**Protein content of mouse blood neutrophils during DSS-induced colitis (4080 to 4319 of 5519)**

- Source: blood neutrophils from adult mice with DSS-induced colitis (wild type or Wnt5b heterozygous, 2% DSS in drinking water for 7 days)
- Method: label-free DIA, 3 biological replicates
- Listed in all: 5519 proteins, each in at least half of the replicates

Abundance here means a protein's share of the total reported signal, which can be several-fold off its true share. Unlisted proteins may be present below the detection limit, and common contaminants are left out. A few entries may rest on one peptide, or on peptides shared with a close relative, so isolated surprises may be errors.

NADH dehydrogenase [ubiquinone] flavoprotein 3, mitochondrial (Ndufv3): 8.3 ppm; HEAT repeat-containing protein 6 (Heatr6): 8.3 ppm; ATP-dependent RNA helicase DDX55 (Ddx55): 8.3 ppm; MRG/MORF4L-binding protein (Mrgbp): 8.3 ppm; Ubiquitin-associated and SH3 domain-containing protein B (Ubash3b): 8.3 ppm; Huntingtin-interacting protein K (Hypk): 8.3 ppm; Kinase suppressor of Ras 1 (Ksr1): 8.3 ppm; Zinc finger protein 706 (Znf706): 8.2 ppm; Forkhead box protein O3 (Foxo3): 8.2 ppm; Dual specificity tyrosine-phosphorylation-regulated kinase 1A (Dyrk1a): 8.2 ppm; Upstream stimulatory factor 1 (Usf1): 8.2 ppm; Dystrophin (Dmd): 8.2 ppm; Thioredoxin domain-containing protein 5 (Txndc5): 8.2 ppm; Ribosomal RNA processing protein 1 homolog B (Rrp1b): 8.2 ppm; Poly [ADP-ribose] polymerase 1 (Parp1): 8.2 ppm; Maleylacetoacetate isomerase (Gstz1): 8.2 ppm; Beta-1,3-N-acetylglucosaminyltransferase lunatic fringe (Lfng): 8.2 ppm; Transmembrane channel-like protein 6 (Tmc6): 8.2 ppm; Protein Churchill (Churc1): 8.2 ppm.
Chloride channel protein ClC-Ka (Clcnka): 8.2 ppm; Calcium/calmodulin-dependent protein kinase type 1 (Camk1): 8.2 ppm; E3 ubiquitin-protein ligase RING2 (Rnf2): 8.2 ppm; Succinate dehydrogenase cytochrome b560 subunit, mitochondrial (Sdhc): 8.2 ppm; Fanconi anemia group I protein homolog (Fanci): 8.1 ppm; 7-dehydrocholesterol reductase (Dhcr7): 8.1 ppm; Heat shock 70 kDa protein 13 (Hspa13): 8.1 ppm; Multiple C2 and transmembrane domain-containing protein 2 (Mctp2): 8.1 ppm; Hematopoietic SH2 domain-containing protein (Hsh2d): 8.1 ppm; Transcription factor E2F2 (E2f2): 8.1 ppm; Serine/threonine-protein kinase haspin (Haspin): 8.1 ppm; WD repeat domain phosphoinositide-interacting protein 2 (Wipi2): 8.1 ppm; Mediator of RNA polymerase II transcription subunit 25 (Med25): 8.1 ppm; Core histone macro-H2A.2 (Macroh2a2): 8.1 ppm; General transcription factor 3C polypeptide 1 (Gtf3c1): 8.1 ppm; E3 ubiquitin-protein ligase RBBP6 (Rbbp6): 8.1 ppm; Palmitoyl-protein thioesterase ABHD10, mitochondrial (Abhd10): 8.1 ppm; NADH dehydrogenase [ubiquinone] 1 alpha subcomplex subunit 11 (Ndufa11): 8.1 ppm; Intermembrane lipid transfer protein VPS13A (Vps13a): 8.1 ppm.
Cysteine protease ATG4B (Atg4b): 8.1 ppm; Coiled-coil domain-containing protein 97 (Ccdc97): 8.1 ppm; Large ribosomal subunit protein bL9m (Mrpl9): 8.1 ppm; Interleukin-4 receptor subunit alpha (Il4r): 8.1 ppm; Lysosome membrane protein 2 (Scarb2): 8.1 ppm; Protein CIP2A (Cip2a): 8 ppm; Thioredoxin-like protein 4A (Txnl4a): 8 ppm; Transmembrane protein 160 (Tmem160): 8 ppm; Gamma-aminobutyric acid type B receptor subunit 2 (Gabbr2): 8 ppm, found in 2 of 3; Adenylate kinase 4, mitochondrial (Ak4): 8 ppm; Complement C1r subcomponent-like protein (C1rl): 8 ppm; Protein MIX23 (Mix23): 8 ppm; WD and tetratricopeptide repeats protein 1 (Wdtc1): 8 ppm; GPALPP motifs-containing protein 1 (Gpalpp1): 8 ppm; B-cell lymphoma 3 protein homolog (Bcl3): 8 ppm; Protein CASC3 (Casc3): 8 ppm; Zinc finger protein 276 (Znf276): 8 ppm; Integrator complex subunit 6 (Ints6): 8 ppm; Bridge-like lipid transfer protein family member 3B (Bltp3b): 7.9 ppm.
Transmembrane protein 209 (Tmem209): 7.9 ppm; Nucleolar protein 9 (Nop9): 7.9 ppm; Acetyl-coenzyme A synthetase, cytoplasmic (Acss2): 7.9 ppm; Homeodomain-only protein (Hopx): 7.9 ppm; Tartrate-resistant acid phosphatase type 5 (Acp5): 7.9 ppm; Tetratricopeptide repeat protein 32 (Ttc32): 7.9 ppm; Free fatty acid receptor 2 (Ffar2): 7.9 ppm; Muscleblind-like protein 2 (Mbnl2): 7.9 ppm; Adaptin ear-binding coat-associated protein 1 (Necap1): 7.9 ppm; GTP-binding protein 4 (Gtpbp4): 7.9 ppm; F-box only protein 7 (Fbxo7): 7.9 ppm; THO complex subunit 7 homolog (Thoc7): 7.9 ppm; Protein YIF1A (Yif1a): 7.9 ppm; NF-kappa-B inhibitor alpha (Nfkbia): 7.9 ppm; Sorting nexin-4 (Snx4): 7.9 ppm; CCR4-NOT transcription complex subunit 11 (Cnot11): 7.9 ppm; Ubiquitin conjugation factor E4 B (Ube4b): 7.9 ppm; Kinesin-like protein KIF1B (Kif1b): 7.9 ppm; F-box only protein 11 (Fbxo11): 7.8 ppm.
Guanylate-binding protein 2 (Gbp2): 7.8 ppm; Protein arginine methyltransferase NDUFAF7, mitochondrial (Ndufaf7): 7.8 ppm; G patch domain-containing protein 11 (Gpatch11): 7.8 ppm; Bis(5'-adenosyl)-triphosphatase enpp4 (Enpp4): 7.8 ppm; Centromere protein Q (Cenpq): 7.8 ppm; Mitochondrial fission regulator 1-like (Mtfr1l): 7.8 ppm; Ubiquitin-conjugating enzyme E2 G1 (Ube2g1): 7.8 ppm; Glutathione S-transferase Mu 2 (Gstm2): 7.8 ppm; Transmembrane and ubiquitin-like domain-containing protein 1 (Tmub1): 7.8 ppm; Menin (Men1): 7.8 ppm; DNA replication complex GINS protein PSF3 (Gins3): 7.8 ppm; AP-4 complex subunit mu-1 (Ap4m1): 7.7 ppm; Centriolin (Cntrl): 7.7 ppm; Arginine/serine-rich protein PNISR (Pnisr): 7.7 ppm; R3H domain-containing protein 4 (R3hdm4): 7.7 ppm; Extracellular matrix protein 1 (Ecm1): 7.7 ppm; HSPB1-associated protein 1 (Hspbap1): 7.7 ppm; Non-receptor tyrosine-protein kinase TYK2 (Tyk2): 7.7 ppm; G/T mismatch-specific thymine DNA glycosylase (Tdg): 7.7 ppm.
COMM domain-containing protein 7 (Commd7): 7.7 ppm; Serum paraoxonase/lactonase 3 (Pon3): 7.7 ppm; PAX3- and PAX7-binding protein 1 (Paxbp1): 7.7 ppm; Apolipoprotein A-IV (Apoa4): 7.7 ppm; H-2 class I histocompatibility antigen, D-37 alpha chain (H2-T23): 7.7 ppm; Ran-binding protein 10 (Ranbp10): 7.7 ppm; Krev interaction trapped protein 1 (Krit1): 7.7 ppm; Palmitoyltransferase ZDHHC3 (Zdhhc3): 7.7 ppm; Nuclear speckle splicing regulatory protein 1 (Nsrp1): 7.7 ppm; Receptor expression-enhancing protein 3 (Reep3): 7.7 ppm; Phosphatidylinositol 4,5-bisphosphate 5-phosphatase A (Inpp5j): 7.7 ppm; Regulator of G-protein signaling 10 (Rgs10): 7.7 ppm; Ankyrin repeat and BTB/POZ domain-containing protein 1 (Abtb1): 7.6 ppm; Patatin-like phospholipase domain-containing protein 2 (Pnpla2): 7.6 ppm; Ribosomal oxygenase 2 (Riox2): 7.6 ppm; Regulator of G-protein signaling 3 (Rgs3): 7.6 ppm; Retinoblastoma-associated protein (Rb1): 7.6 ppm; SID1 transmembrane family member 2 (Sidt2): 7.6 ppm; Aftiphilin (Aftph): 7.6 ppm.
Presenilin-2 (Psen2): 7.6 ppm; START domain-containing protein 10 (Stard10): 7.6 ppm; Transcription factor Sp4 (Sp4): 7.6 ppm; Protein FAM234A (Fam234a): 7.6 ppm; Coronin-2A (Coro2a): 7.6 ppm; E3 ubiquitin-protein ligase PPP1R11 (Ppp1r11): 7.6 ppm; Lysosomal dipeptide transporter MFSD1 (Mfsd1): 7.6 ppm; D-glutamate cyclase, mitochondrial (Dglucy): 7.6 ppm; U6 snRNA-associated Sm-like protein LSm1 (Lsm1): 7.5 ppm; Caspase-9 (Casp9): 7.5 ppm; Ataxin-7-like protein 3B (Atxn7l3b): 7.5 ppm; Probable tRNA(His) guanylyltransferase (Thg1l): 7.5 ppm; 1,5-anhydro-D-fructose reductase (Akr1e2): 7.5 ppm; Ubiquinone biosynthesis monooxygenase COQ6, mitochondrial (Coq6): 7.5 ppm; AP-1 complex subunit gamma-like 2 (Ap1g2): 7.5 ppm; Solute carrier family 15 member 4 (Slc15a4): 7.5 ppm; Protein deacetylase HDAC6 (Hdac6): 7.5 ppm; Mitochondrial carrier homolog 1 (Mtch1): 7.5 ppm; NADH-ubiquinone oxidoreductase chain 1 (Mtnd1): 7.5 ppm.
Structural maintenance of chromosomes protein 6 (Smc6): 7.5 ppm; Serine/threonine-protein kinase SMG1 (Smg1): 7.5 ppm; Histone acetyltransferase KAT7 (Kat7): 7.5 ppm; N(4)-(beta-N-acetylglucosaminyl)-L-asparaginase (Aga): 7.4 ppm; Serine--tRNA ligase, mitochondrial (Sars2): 7.4 ppm; Guanylate kinase (Guk1): 7.4 ppm; Double-stranded RNA-binding protein Staufen homolog 1 (Stau1): 7.4 ppm; Protein mono-ADP-ribosyltransferase PARP12 (Parp12): 7.4 ppm; RNA-binding protein 47 (Rbm47): 7.4 ppm; UDP-galactose translocator (Slc35a2): 7.4 ppm; WD repeat and FYVE domain-containing protein 3 (Wdfy3): 7.4 ppm; Alpha-ketoglutarate-dependent dioxygenase alkB homolog 3 (Alkbh3): 7.4 ppm; DNA polymerase delta subunit 4 (Pold4): 7.4 ppm; Rho GTPase-activating protein 18 (Arhgap18): 7.4 ppm; AP-4 complex subunit sigma-1 (Ap4s1): 7.4 ppm; Procollagen-lysine,2-oxoglutarate 5-dioxygenase 1 (Plod1): 7.4 ppm; Uridine diphosphate glucose pyrophosphatase NUDT14 (Nudt14): 7.3 ppm; Alpha/beta hydrolase domain-containing protein 17A (Abhd17a): 7.3 ppm; Solute carrier family 12 member 9 (Slc12a9): 7.3 ppm.
UBX domain-containing protein 4 (Ubxn4): 7.3 ppm; Ethylmalonyl-CoA decarboxylase (Echdc1): 7.3 ppm; WD repeat-containing protein 43 (Wdr43): 7.3 ppm; 3-ketodihydrosphingosine reductase (Kdsr): 7.3 ppm; Histone deacetylase complex subunit SAP30 (Sap30): 7.3 ppm; Protein C10 (Grcc10): 7.3 ppm; Mitotic-spindle organizing protein 2 (Mzt2): 7.3 ppm, found in 2 of 3; Phosphatase and actin regulator 4 (Phactr4): 7.3 ppm; Ras association domain-containing protein 3 (Rassf3): 7.3 ppm; Metabotropic glutamate receptor 1 (Grm1): 7.3 ppm; Golgi-resident adenosine 3',5'-bisphosphate 3'-phosphatase (Bpnt2): 7.3 ppm; Tumor necrosis factor ligand superfamily member 13 (Tnfsf13): 7.3 ppm; Upstream stimulatory factor 2 (Usf2): 7.3 ppm; Conserved oligomeric Golgi complex subunit 2 (Cog2): 7.3 ppm; Serine-protein kinase ATM (Atm): 7.3 ppm; Protein unc-93 homolog B1 (Unc93b1): 7.3 ppm; Src substrate cortactin (Cttn): 7.3 ppm; Integrator complex assembly factor BRAT1 (Brat1): 7.3 ppm; GRB2-related adapter protein (Grap): 7.3 ppm.
Acyl-CoA-binding domain-containing protein 6 (Acbd6): 7.3 ppm; GH3 domain-containing protein (Ghdc): 7.2 ppm; E3 ubiquitin-protein ligase TRIM21 (Trim21): 7.2 ppm; Lambda-crystallin homolog (Cryl1): 7.2 ppm; Small ribosomal subunit protein mS34 (Mrps34): 7.2 ppm; Dual specificity protein phosphatase 23 (Dusp23): 7.2 ppm; Mediator of RNA polymerase II transcription subunit 22 (Med22): 7.2 ppm; Pogo transposable element with ZNF domain (Pogz): 7.2 ppm; GDP-D-glucose phosphorylase 1 (Gdpgp1): 7.2 ppm; Zinc finger protein 143 (Znf143): 7.2 ppm; Consortin (Cnst): 7.2 ppm; Aldose reductase-related protein 2 (Akr1b8): 7.2 ppm; Optic atrophy 3 protein homolog (Opa3): 7.2 ppm; Pregnancy zone protein (Pzp): 7.2 ppm; Proteasome assembly chaperone 4 (Psmg4): 7.2 ppm; Mammalian ependymin-related protein 1 (Epdr1): 7.2 ppm; Small ribosomal subunit protein mS22 (Mrps22): 7.2 ppm; Zinc finger protein 865 (Znf865): 7.1 ppm; ICOS ligand (Icoslg): 7.1 ppm.
Patatin-like phospholipase domain-containing protein 7 (Pnpla7): 7.1 ppm; Cleavage stimulation factor subunit 2 tau variant (Cstf2t): 7.1 ppm; Protein mono-ADP-ribosyltransferase PARP9 (Parp9): 7.1 ppm; NADH dehydrogenase [ubiquinone] 1 beta subcomplex subunit 6 (Ndufb6): 7.1 ppm; SURP and G-patch domain-containing protein 1 (Sugp1): 7.1 ppm; PDZ domain-containing protein GIPC1 (Gipc1): 7.1 ppm; Uridine-cytidine kinase 1 (Uck1/Uck2): 7.1 ppm; O-phosphoseryl-tRNA(Sec) selenium transferase (Sepsecs): 7.1 ppm; Histone-lysine N-methyltransferase SETD2 (Setd2): 7.1 ppm; Vesicle-associated membrane protein 4 (Vamp4): 7.1 ppm; Glioma pathogenesis-related protein 1 (Glipr1): 7.1 ppm; Splicing factor C9orf78 homolog (Q3TQI7): 7.1 ppm; 3'-5' exoribonuclease 1 (Eri1): 7.1 ppm; Krueppel-like factor 2 (Klf2): 7.1 ppm; STING ER exit protein (Steep1): 7 ppm; Solute carrier family 15 member 3 (Slc15a3): 7 ppm; Kinesin-like protein KIF21B (Kif21b): 7 ppm; Calcium/calmodulin-dependent protein kinase kinase 2 (Camkk2): 7 ppm; STE20-related kinase adapter protein alpha (Strada): 7 ppm.
Tumor necrosis factor ligand superfamily member 14 (Tnfsf14): 7 ppm; MORF4 family-associated protein 1 (Mrfap1): 7 ppm; Metal transporter CNNM3 (Cnnm3): 7 ppm; Dynamin-binding protein (Dnmbp): 7 ppm; PHD finger protein 14 (Phf14): 7 ppm; UPF0561 protein C2orf68 homolog (Q149G0): 7 ppm; Smad nuclear-interacting protein 1 (Snip1): 7 ppm; Activator of 90 kDa heat shock protein ATPase homolog 2 (Ahsa2): 7 ppm; Vacuolar fusion protein MON1 homolog B (Mon1b): 7 ppm; Protein tweety homolog 3 (Ttyh3): 7 ppm; Protein Abitram (Abitram): 7 ppm; General transcription factor IIE subunit 1 (Gtf2e1): 7 ppm; Protein FAM222B (Fam222b): 7 ppm; VIP36-like protein (Lman2l): 7 ppm; Condensin-2 complex subunit H2 (Ncaph2): 7 ppm; Transcription initiation factor TFIID subunit 10 (Taf10): 7 ppm; Inactive ubiquitin thioesterase OTULINL (Otulinl): 6.9 ppm; D-aminoacyl-tRNA deacylase 2 (Dtd2): 6.9 ppm; Phosphatidylinositol 4-kinase type 2-alpha (Pi4k2a): 6.9 ppm.
3-keto-steroid reductase/17-beta-hydroxysteroid dehydrogenase 7 (Hsd17b7): 6.9 ppm; Protein spinster homolog 3 (Spns3): 6.9 ppm; OCIA domain-containing protein 1 (Ociad1): 6.9 ppm; NF-kappa-B-activating protein (Nkap): 6.9 ppm; Chromodomain-helicase-DNA-binding protein 1 (Chd1): 6.9 ppm; Cytosolic iron-sulfur assembly component 2B (Ciao2b): 6.9 ppm; D-aminoacyl-tRNA deacylase 1 (Dtd1): 6.9 ppm; MAGUK p55 subfamily member 7 (Mpp7): 6.9 ppm; Dihydroorotate dehydrogenase (quinone), mitochondrial (Dhodh): 6.9 ppm; Adipolin (C1qtnf12): 6.9 ppm; Peptidyl-prolyl cis-trans isomerase FKBP11 (Fkbp11): 6.9 ppm; Protein arginine N-methyltransferase 9 (Prmt9): 6.8 ppm.